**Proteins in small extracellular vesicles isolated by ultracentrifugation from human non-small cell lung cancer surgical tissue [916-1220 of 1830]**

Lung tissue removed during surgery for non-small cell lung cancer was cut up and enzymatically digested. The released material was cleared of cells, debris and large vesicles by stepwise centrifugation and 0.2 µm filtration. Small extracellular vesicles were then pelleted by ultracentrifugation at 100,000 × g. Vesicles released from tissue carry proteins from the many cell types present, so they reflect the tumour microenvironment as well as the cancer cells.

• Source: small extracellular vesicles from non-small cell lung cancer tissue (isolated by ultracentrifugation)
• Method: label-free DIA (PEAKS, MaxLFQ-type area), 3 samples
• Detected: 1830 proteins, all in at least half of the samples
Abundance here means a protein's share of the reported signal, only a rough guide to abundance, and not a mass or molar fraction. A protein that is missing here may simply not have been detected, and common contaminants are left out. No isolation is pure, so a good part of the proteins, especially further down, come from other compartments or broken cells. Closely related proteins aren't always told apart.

| rank | gene | share (%) | detected in | known location |
| --- | --- | --- | --- | --- |
| 916 | TMEM168 | 0.015 | 3/3 | nucleus |
| 917 | HPCAL1 | 0.015 | 3/3 |  |
| 918 | COLEC12 | 0.015 | 2/3 | membrane |
| 919 | GDE1 | 0.015 | 3/3 |  |
| 920 | TMSB10 | 0.015 | 2/3 | cytoplasm and cytoskeleton |
| 921 | JAM3 | 0.015 | 3/3 | cell membrane and cell junction |
| 922 | LGALS9 | 0.015 | 3/3 | cytoplasm and nucleus |
| 923 | PLEKHO2 | 0.015 | 3/3 |  |
| 924 | ATP5PD | 0.015 | 3/3 | mitochondrion |
| 925 | I3L3M4 | 0.015 | 3/3 |  |
| 926 | SLC16A3 | 0.015 | 3/3 |  |
| 927 | AQP3 | 0.015 | 3/3 | cell membrane and basolateral cell membrane |
| 928 | SLC37A4 | 0.015 | 3/3 | endoplasmic reticulum |
| 929 | CD276 | 0.015 | 3/3 | membrane |
| 930 | C5 | 0.015 | 2/3 |  |
| 931 | ITIH4 | 0.015 | 3/3 | secreted |
| 932 | PHB | 0.015 | 3/3 |  |
| 933 | UBL3 | 0.015 | 3/3 | cell membrane |
| 934 | ASPH | 0.015 | 3/3 | endoplasmic reticulum and sarcoplasmic reticulum membrane |
| 935 | PLS3 | 0.015 | 3/3 | cytoplasm |
| 936 | K7ERI8 | 0.015 | 3/3 |  |
| 937 | WLS | 0.015 | 3/3 | Golgi and cytoplasmic vesicle membrane |
| 938 | HYOU1 | 0.015 | 2/3 |  |
| 939 | SLC30A6 | 0.015 | 3/3 | Golgi |
| 940 | CAPNS1 | 0.015 | 3/3 |  |
| 941 | DNAJC5 | 0.015 | 3/3 | cytoplasm and cytosol |
| 942 | GOSR1 | 0.015 | 3/3 | Golgi |
| 943 | PSMB3 | 0.015 | 3/3 |  |
| 944 | CP | 0.015 | 3/3 | secreted |
| 945 | TSPAN4 | 0.015 | 3/3 |  |
| 946 | ARHGDIA | 0.014 | 3/3 |  |
| 947 | UXS1 | 0.014 | 3/3 | Golgi |
| 948 | CPD | 0.014 | 3/3 | cell membrane |
| 949 | CEMIP2 | 0.014 | 3/3 | cell membrane |
| 950 | ADAM17 | 0.014 | 3/3 | cell membrane |
| 951 | PGAM1 | 0.014 | 3/3 |  |
| 952 | SERINC5 | 0.014 | 2/3 | cell membrane and cytoplasm |
| 953 | SLC30A5 | 0.014 | 3/3 | Golgi and cytoplasmic vesicle |
| 954 | ALG2 | 0.014 | 3/3 |  |
| 955 | DAGLB | 0.014 | 3/3 | cell membrane |
| 956 | C9J4A7 | 0.014 | 3/3 |  |
| 957 | RPLP1 | 0.014 | 3/3 |  |
| 958 | NUCB2 | 0.014 | 3/3 |  |
| 959 | LANCL1 | 0.014 | 3/3 |  |
| 960 | FOLR3 | 0.014 | 3/3 |  |
| 961 | RETREG2 | 0.014 | 3/3 | endoplasmic reticulum |
| 962 | TMEM63B | 0.014 | 3/3 | cell membrane and endoplasmic reticulum |
| 963 | COPA | 0.014 | 2/3 |  |
| 964 | C6 | 0.014 | 3/3 | secreted and target cell membrane |
| 965 | KRTCAP2 | 0.014 | 3/3 | endoplasmic reticulum |
| 966 | PIP4P1 | 0.014 | 3/3 |  |
| 967 | ERGIC2 | 0.014 | 3/3 |  |
| 968 | CALCRL | 0.014 | 3/3 | cell membrane |
| 969 | B3GAT3 | 0.014 | 3/3 | Golgi |
| 970 | TUBB4A | 0.014 | 2/3 |  |
| 971 | ANPEP | 0.014 | 3/3 | cell membrane |
| 972 | FCGRT | 0.014 | 3/3 |  |
| 973 | TUBA4A | 0.014 | 3/3 |  |
| 974 | YIPF1 | 0.014 | 3/3 | Golgi and late endosome membrane |
| 975 | CD5 | 0.014 | 3/3 | cell membrane |
| 976 | ITGB4 | 0.014 | 2/3 | cell membrane and cell junction |
| 977 | LIN7C | 0.014 | 3/3 | cell membrane and basolateral cell membrane |
| 978 | RDH16 | 0.014 | 3/3 | microsome membrane and endoplasmic reticulum |
| 979 | TMCO1 | 0.014 | 3/3 | endoplasmic reticulum and Golgi |
| 980 | TMEM87B | 0.014 | 3/3 |  |
| 981 | LPAR1 | 0.014 | 3/3 |  |
| 982 | LAMTOR2 | 0.014 | 3/3 | late endosome membrane and lysosome |
| 983 | TSC2 | 0.014 | 3/3 | lysosome and cytoplasm |
| 984 | STX11 | 0.014 | 3/3 | membrane and Golgi |
| 985 | EMC1 | 0.014 | 3/3 |  |
| 986 | FAM20B | 0.014 | 3/3 |  |
| 987 | MGAT2 | 0.014 | 3/3 | Golgi |
| 988 | ARPC2 | 0.014 | 3/3 |  |
| 989 | CNP | 0.013 | 3/3 |  |
| 990 | SLC39A11 | 0.013 | 3/3 |  |
| 991 | NCAM2 | 0.013 | 3/3 | cell membrane |
| 992 | VTI1B | 0.013 | 3/3 | early endosome membrane and late endosome membrane |
| 993 | FCGR1A | 0.013 | 3/3 | cell membrane |
| 994 | ITPR1 | 0.013 | 3/3 | endoplasmic reticulum and cytoplasmic vesicle |
| 995 | HAL | 0.013 | 3/3 |  |
| 996 | ALG11 | 0.013 | 3/3 |  |
| 997 | RPL32 | 0.013 | 2/3 |  |
| 998 | TNS2 | 0.013 | 3/3 |  |
| 999 | SFXN3 | 0.013 | 3/3 |  |
| 1000 | ATP2B1 | 0.013 | 3/3 |  |
| 1001 | KIAA2013 | 0.013 | 3/3 | membrane |
| 1002 | CHMP6 | 0.013 | 3/3 |  |
| 1003 | CANT1 | 0.013 | 3/3 |  |
| 1004 | CLDN3 | 0.013 | 3/3 | cell junction and tight junction |
| 1005 | RPS18 | 0.013 | 3/3 | cytoplasm |
| 1006 | ARL1 | 0.013 | 3/3 |  |
| 1007 | PTGDS | 0.013 | 3/3 |  |
| 1008 | LSR | 0.013 | 2/3 | cell membrane and cell junction |
| 1009 | ECE1 | 0.013 | 3/3 |  |
| 1010 | IFITM1 | 0.013 | 3/3 | cell membrane and lysosome |
| 1011 | RPL36 | 0.013 | 2/3 | cytoplasm and cytosol |
| 1012 | SLC27A1 | 0.013 | 3/3 | cell membrane and endomembrane system |
| 1013 | YIPF2 | 0.013 | 2/3 |  |
| 1014 | RPS6 | 0.013 | 2/3 |  |
| 1015 | EMC3 | 0.013 | 3/3 | endoplasmic reticulum |
| 1016 | TAPT1 | 0.013 | 3/3 | cytoplasm and cytoskeleton |
| 1017 | CHMP1A | 0.013 | 3/3 |  |
| 1018 | SIRPA | 0.013 | 3/3 | membrane |
| 1019 | KRAS | 0.013 | 3/3 | cell membrane and endomembrane system |
| 1020 | RPL35 | 0.013 | 2/3 |  |
| 1021 | RHAG | 0.013 | 2/3 |  |
| 1022 | PPL | 0.013 | 3/3 |  |
| 1023 | CCT4 | 0.013 | 2/3 | cytoplasm and melanosome |
| 1024 | ACTR3 | 0.013 | 3/3 |  |
| 1025 | RNH1 | 0.013 | 3/3 | cytoplasm and nucleus |
| 1026 | EMC6 | 0.013 | 3/3 | endoplasmic reticulum |
| 1027 | C1QB | 0.013 | 3/3 |  |
| 1028 | CYP2S1 | 0.013 | 3/3 | endoplasmic reticulum and microsome membrane |
| 1029 | SEPTIN7 | 0.013 | 3/3 |  |
| 1030 | RAB5A | 0.013 | 3/3 | cell membrane and early endosome membrane |
| 1031 | RPL11 | 0.013 | 2/3 | nucleus and nucleolus |
| 1032 | RNF121 | 0.013 | 3/3 |  |
| 1033 | UQCRC1 | 0.013 | 2/3 |  |
| 1034 | SMPDL3B | 0.013 | 3/3 | secreted and cell membrane |
| 1035 | CALU | 0.013 | 3/3 | endoplasmic reticulum and Golgi |
| 1036 | GALNT7 | 0.013 | 3/3 |  |
| 1037 | LCLAT1 | 0.013 | 3/3 |  |
| 1038 | PACSIN2 | 0.013 | 2/3 | cytoplasm and cytoskeleton |
| 1039 | TNC | 0.013 | 2/3 |  |
| 1040 | TF | 0.013 | 3/3 |  |
| 1041 | DPAGT1 | 0.013 | 3/3 | endoplasmic reticulum |
| 1042 | CCT7 | 0.013 | 3/3 | cytoplasm |
| 1043 | EGFL7 | 0.013 | 3/3 |  |
| 1044 | COX5B | 0.013 | 2/3 | mitochondrion |
| 1045 | CTSS | 0.013 | 3/3 |  |
| 1046 | DCXR | 0.013 | 3/3 |  |
| 1047 | GNG7 | 0.012 | 3/3 | cell membrane |
| 1048 | SLC25A6 | 0.012 | 2/3 | mitochondrion and membrane |
| 1049 | TYMP | 0.012 | 2/3 |  |
| 1050 | HTATIP2 | 0.012 | 3/3 | cytoplasm |
| 1051 | HLA-C | 0.012 | 2/3 | cell membrane and endoplasmic reticulum |
| 1052 | RHOB | 0.012 | 3/3 | late endosome membrane and cell membrane |
| 1053 | GPX3 | 0.012 | 3/3 | secreted |
| 1054 | CCT8 | 0.012 | 2/3 | cytoplasm and cytoskeleton |
| 1055 | SEC22B | 0.012 | 3/3 |  |
| 1056 | CIB1 | 0.012 | 3/3 | membrane and cell membrane |
| 1057 | DYSF | 0.012 | 3/3 | cell membrane and sarcolemma |
| 1058 | LCN1P1 | 0.012 | 2/3 | secreted |
| 1059 | PON3 | 0.012 | 3/3 | secreted and extracellular space |
| 1060 | SND1 | 0.012 | 2/3 |  |
| 1061 | KIT | 0.012 | 3/3 |  |
| 1062 | DSTN | 0.012 | 3/3 |  |
| 1063 | TUBA1A | 0.012 | 2/3 |  |
| 1064 | TUBA3E | 0.012 | 2/3 | cytoplasm and cytoskeleton |
| 1065 | ITGA4 | 0.012 | 3/3 | membrane |
| 1066 | SBSPON | 0.012 | 3/3 | secreted and extracellular space |
| 1067 | DPT | 0.012 | 2/3 | secreted and extracellular space |
| 1068 | SLCO2A1 | 0.012 | 3/3 |  |
| 1069 | ERMN | 0.012 | 3/3 |  |
| 1070 | GP1BB | 0.012 | 2/3 | membrane |
| 1071 | GOLGA7 | 0.012 | 3/3 | Golgi |
| 1072 | GPI | 0.012 | 2/3 |  |
| 1073 | LCP1 | 0.012 | 2/3 | cytoplasm and cytoskeleton |
| 1074 | SERPING1 | 0.012 | 3/3 |  |
| 1075 | TMEM63A | 0.012 | 3/3 |  |
| 1076 | TMEM41A | 0.012 | 3/3 | membrane |
| 1077 | PTGER2 | 0.012 | 3/3 | cell membrane |
| 1078 | NCKAP1 | 0.012 | 3/3 |  |
| 1079 | SLC35E1 | 0.012 | 3/3 | membrane |
| 1080 | PARVA | 0.012 | 3/3 | cell junction and focal adhesion |
| 1081 | MYO1A | 0.012 | 3/3 |  |
| 1082 | HSP90AA2P | 0.012 | 3/3 | cytoplasm |
| 1083 | SLC15A2 | 0.012 | 2/3 | apical cell membrane and cytoplasmic vesicle |
| 1084 | SUN1 | 0.012 | 3/3 | nucleus |
| 1085 | PODN | 0.012 | 2/3 | secreted and extracellular space |
| 1086 | ABHD12 | 0.012 | 3/3 | endoplasmic reticulum |
| 1087 | DNPEP | 0.012 | 3/3 |  |
| 1088 | A0A7I2YQP7 | 0.012 | 3/3 |  |
| 1089 | MMP14 | 0.012 | 3/3 | cell membrane and melanosome |
| 1090 | GDI2 | 0.012 | 3/3 |  |
| 1091 | DERL2 | 0.012 | 3/3 |  |
| 1092 | FHL1 | 0.012 | 3/3 |  |
| 1093 | SRC | 0.012 | 3/3 | cell membrane and mitochondrion |
| 1094 | PIGU | 0.012 | 3/3 | endoplasmic reticulum |
| 1095 | GRAMD4 | 0.012 | 3/3 |  |
| 1096 | GNPNAT1 | 0.012 | 3/3 |  |
| 1097 | ABCA9 | 0.011 | 3/3 |  |
| 1098 | STXBP3 | 0.011 | 3/3 | cytoplasm and cytosol |
| 1099 | NIBAN2 | 0.011 | 3/3 | cytoplasm and cytosol |
| 1100 | RAB6B | 0.011 | 2/3 |  |
| 1101 | TSPAN31 | 0.011 | 3/3 |  |
| 1102 | COL12A1 | 0.011 | 3/3 |  |
| 1103 | LPCAT2 | 0.011 | 3/3 | endoplasmic reticulum and Golgi |
| 1104 | CCNY | 0.011 | 3/3 | cell membrane and nucleus |
| 1105 | ELAPOR2 | 0.011 | 3/3 |  |
| 1106 | PALS1 | 0.011 | 3/3 | Golgi and cell membrane |
| 1107 | GALNT13 | 0.011 | 3/3 | Golgi |
| 1108 | RSL1D1 | 0.011 | 3/3 |  |
| 1109 | M0QZK8 | 0.011 | 3/3 |  |
| 1110 | SLC25A11 | 0.011 | 3/3 |  |
| 1111 | PLXDC2 | 0.011 | 3/3 | membrane |
| 1112 | FGF2 | 0.011 | 3/3 | secreted and nucleus |
| 1113 | TFG | 0.011 | 3/3 |  |
| 1114 | TMEM147 | 0.011 | 3/3 |  |
| 1115 | FIS1 | 0.011 | 3/3 | mitochondrion and peroxisome |
| 1116 | RAB13 | 0.011 | 3/3 | cell membrane and cytoplasmic vesicle membrane |
| 1117 | TMEM50A | 0.011 | 2/3 | membrane |
| 1118 | RUVBL2 | 0.011 | 3/3 |  |
| 1119 | UBTD1 | 0.011 | 3/3 |  |
| 1120 | CNNM3 | 0.011 | 3/3 | cell membrane |
| 1121 | BLMH | 0.011 | 3/3 |  |
| 1122 | CADM1 | 0.011 | 3/3 | cell membrane and synapse |
| 1123 | TMEM222 | 0.011 | 3/3 | membrane and cell projection |
| 1124 | RPL19 | 0.011 | 3/3 |  |
| 1125 | CAND1 | 0.011 | 3/3 |  |
| 1126 | SH3BGRL3 | 0.011 | 2/3 | cytoplasm and cytosol |
| 1127 | CHRDL1 | 0.011 | 2/3 | secreted |
| 1128 | BRK1 | 0.011 | 3/3 | cytoplasm and cytoskeleton |
| 1129 | SYS1 | 0.011 | 3/3 | Golgi |
| 1130 | HLA-DQA2 | 0.011 | 2/3 | cell membrane and endoplasmic reticulum |
| 1131 | TSG101 | 0.011 | 3/3 |  |
| 1132 | OSBPL8 | 0.011 | 2/3 | endoplasmic reticulum and nucleus |
| 1133 | CHMP2A | 0.011 | 3/3 |  |
| 1134 | RAB6A | 0.011 | 2/3 |  |
| 1135 | SEPTIN11 | 0.011 | 3/3 |  |
| 1136 | ABCC1 | 0.011 | 3/3 | cell membrane and basolateral cell membrane |
| 1137 | DPY19L1 | 0.011 | 3/3 |  |
| 1138 | STARD3NL | 0.011 | 3/3 |  |
| 1139 | A0A494C1P3 | 0.011 | 3/3 |  |
| 1140 | PDCD6 | 0.011 | 3/3 | endoplasmic reticulum and cytoplasmic vesicle |
| 1141 | NHERF1 | 0.011 | 3/3 |  |
| 1142 | GPR107 | 0.011 | 3/3 | cell membrane and Golgi |
| 1143 | NSF | 0.011 | 2/3 |  |
| 1144 | TMEM208 | 0.011 | 3/3 | endoplasmic reticulum |
| 1145 | SARG | 0.011 | 3/3 | cytoplasm |
| 1146 | RAB8A | 0.011 | 3/3 | cell membrane and Golgi |
| 1147 | ITGAL | 0.011 | 3/3 |  |
| 1148 | RPS25 | 0.011 | 3/3 | cytoplasm |
| 1149 | PARK7 | 0.011 | 2/3 |  |
| 1150 | TMEM106B | 0.011 | 3/3 |  |
| 1151 | ANTXR1 | 0.011 | 3/3 |  |
| 1152 | CHMP1B | 0.011 | 2/3 | cytoplasm and cytosol |
| 1153 | SIRPB1 | 0.011 | 3/3 | membrane |
| 1154 | CISD1 | 0.011 | 3/3 | mitochondrion |
| 1155 | UTRN | 0.011 | 3/3 | postsynaptic cell membrane and cytoplasm |
| 1156 | RAB25 | 0.011 | 3/3 | cell membrane and cytoplasmic vesicle |
| 1157 | RPSA2 | 0.011 | 3/3 | cell membrane and cytoplasm |
| 1158 | VPS35 | 0.011 | 2/3 | cytoplasm and membrane |
| 1159 | SYS1-DBNDD2 | 0.011 | 3/3 |  |
| 1160 | MTARC2 | 0.011 | 3/3 |  |
| 1161 | RETN | 0.011 | 3/3 | secreted |
| 1162 | SYNGR1 | 0.011 | 3/3 |  |
| 1163 | CLIC3 | 0.011 | 3/3 | nucleus and membrane |
| 1164 | PTDSS1 | 0.011 | 3/3 | endoplasmic reticulum |
| 1165 | H3BML4 | 0.011 | 3/3 |  |
| 1166 | SNAP29 | 0.01 | 3/3 | cytoplasm and Golgi |
| 1167 | SERPINA3 | 0.01 | 3/3 | secreted |
| 1168 | GYPC | 0.01 | 3/3 | cell membrane |
| 1169 | P2RX7 | 0.01 | 3/3 | cell membrane |
| 1170 | GDF10 | 0.01 | 2/3 | secreted |
| 1171 | CYP7B1 | 0.01 | 3/3 | endoplasmic reticulum and microsome membrane |
| 1172 | C1QC | 0.01 | 3/3 | secreted and cell surface |
| 1173 | RAB8B | 0.01 | 3/3 |  |
| 1174 | MYDGF | 0.01 | 2/3 | secreted and endoplasmic reticulum |
| 1175 | TAGLN | 0.01 | 3/3 | cytoplasm |
| 1176 | VPS4B | 0.01 | 3/3 | late endosome membrane |
| 1177 | MAN1A2 | 0.01 | 3/3 | Golgi |
| 1178 | ST13 | 0.01 | 3/3 | cytoplasm |
| 1179 | RPL13 | 0.01 | 3/3 | cytoplasm |
| 1180 | COPB1 | 0.01 | 2/3 |  |
| 1181 | SLC66A2 | 0.01 | 3/3 | membrane |
| 1182 | TTR | 0.01 | 3/3 |  |
| 1183 | SLC16A1 | 0.01 | 3/3 | cell membrane and basolateral cell membrane |
| 1184 | LRRC59 | 0.01 | 3/3 | microsome membrane and endoplasmic reticulum |
| 1185 | TCIRG1 | 0.01 | 3/3 |  |
| 1186 | EPB41L5 | 0.01 | 3/3 | cytoplasm and cell junction |
| 1187 | SLC67A1 | 0.01 | 3/3 |  |
| 1188 | FAAH | 0.01 | 3/3 | endomembrane system and cytoplasm |
| 1189 | GPX8 | 0.01 | 2/3 |  |
| 1190 | AGR2 | 0.01 | 3/3 |  |
| 1191 | F3 | 0.01 | 2/3 | membrane and secreted |
| 1192 | CPNE2 | 0.01 | 3/3 | cytoplasm and nucleus |
| 1193 | CHRM1 | 0.01 | 3/3 |  |
| 1194 | SSPN | 0.01 | 3/3 | cell membrane and sarcolemma |
| 1195 | MYL9 | 0.01 | 3/3 | cytoplasm and cytoskeleton |
| 1196 | PLXNC1 | 0.01 | 3/3 | membrane |
| 1197 | HEXB | 0.01 | 3/3 |  |
| 1198 | LMNB2 | 0.0099 | 2/3 | nucleus |
| 1199 | LLGL2 | 0.0099 | 3/3 | cytoplasm |
| 1200 | TMEM245 | 0.0099 | 3/3 | membrane |
| 1201 | STX3 | 0.0099 | 3/3 | apical cell membrane and nucleus |
| 1202 | ABHD16A | 0.0099 | 3/3 |  |
| 1203 | IL27RA | 0.0099 | 3/3 | membrane |
| 1204 | MPZL2 | 0.0099 | 3/3 | membrane |
| 1205 | CD4 | 0.0098 | 3/3 | cell membrane |
| 1206 | TCP1 | 0.0098 | 2/3 |  |
| 1207 | ACP5 | 0.0098 | 2/3 |  |
| 1208 | ELOVL5 | 0.0098 | 3/3 |  |
| 1209 | SFTPD | 0.0098 | 3/3 | secreted and extracellular space |
| 1210 | SELENBP1 | 0.0098 | 3/3 |  |
| 1211 | SLC1A4 | 0.0097 | 3/3 | membrane and melanosome |
| 1212 | SLC33A1 | 0.0097 | 3/3 | endoplasmic reticulum |
| 1213 | GGCT | 0.0097 | 3/3 |  |
| 1214 | TMPPE | 0.0097 | 3/3 | membrane |
| 1215 | UQCRC2 | 0.0097 | 2/3 |  |
| 1216 | ATP2C1 | 0.0097 | 2/3 | Golgi |
| 1217 | RNASE4 | 0.0097 | 3/3 | secreted |
| 1218 | DDAH1 | 0.0097 | 3/3 |  |
| 1219 | AGPAT1 | 0.0096 | 3/3 | endoplasmic reticulum |
| 1220 | ST6GAL1 | 0.0096 | 3/3 |  |